**Oryza sativa Os02g0760300 (peptidylprolyl isomerase)**

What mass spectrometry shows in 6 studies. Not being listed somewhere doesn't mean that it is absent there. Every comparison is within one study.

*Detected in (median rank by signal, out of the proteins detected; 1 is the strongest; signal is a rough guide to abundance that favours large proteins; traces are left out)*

shoot; rank 270 of 4300 (1 study)
shoot (Oryza sativa with Rhizoctonia solani); rank 300 of 4300 (1 study)
seedling; rank 370 of 4200 (1 study)
cultured cells; rank 520 of 1900 (1 study)
leaf; rank 1100 of 7800 (3 studies, 820 to 2800)
seed; rank 1000 of 6000 (1 study)